Sus scrofa CHP1 (Calcineurin like EF-hand protein 1)

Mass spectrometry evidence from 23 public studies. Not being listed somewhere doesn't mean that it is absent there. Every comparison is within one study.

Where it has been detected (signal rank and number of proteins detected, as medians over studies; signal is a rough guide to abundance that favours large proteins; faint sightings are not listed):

  stomach fundus | rank 370 of 2400 (1 study)
  feces (microbial community with Sus scrofa domesticus) | rank 100 of 160 (1 study)
  proximal colon | rank 540 of 3500 (1 study)
  stomach pylorus | rank 570 of 3000 (1 study)
  pancreatic ductal organoids | rank 1200 of 8300 (1 study)
  cecum | rank 820 of 3500 (1 study)
  jejunum | rank 890 of 3500 (1 study)
  endometrium | rank 1200 of 5100 (1 study)
  distal colon | rank 950 of 3200 (1 study)
  anterior pituitary cells | rank 1400 of 6400 (1 study)
  left ventricle | rank 1300 of 5000 (1 study)
  duodenum | rank 1200 of 3500 (1 study)
  right ventricle | rank 1500 of 5000 (1 study)
  left atrium | rank 1600 of 5200 (1 study)
  right atrium | rank 1700 of 5200 (1 study)
  ileum | rank 1500 of 3300 (1 study)
  pancreas | rank 2200 of 6500 (2 studies, 1700 to 2700)
  heart left ventricle | rank 1700 of 3500 (1 study)
  granulosa cells | rank 1900 of 3700 (2 studies)
  heart | rank 1500 of 2400 (1 study)
  breast | rank 1500 of 2200 (1 study)
  peripheral blood mononuclear cells | rank 1800 of 2800 (1 study)
  skeletal muscle | rank 1900 of 3000 (1 study)
  kidney | rank 2100 of 3300 (1 study)
  caudate nucleus | rank 2700 of 5100 (1 study)
  longissimus dorsi muscle | rank 2700 of 5100 (1 study)
  liver | rank 3000 of 5600 (1 study)
  lung | rank 2900 of 4600 (1 study)

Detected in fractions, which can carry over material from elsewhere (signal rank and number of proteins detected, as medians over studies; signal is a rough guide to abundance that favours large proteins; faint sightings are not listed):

  gastric parietal cells, stimulation-associated vesicles | rank 92 of 2400 (1 study)
  gastric parietal cells, tubulovesicles | rank 130 of 2400 (1 study)
  seminal plasma, extracellular vesicles | rank 380 of 1700 (2 studies, 320 to 440)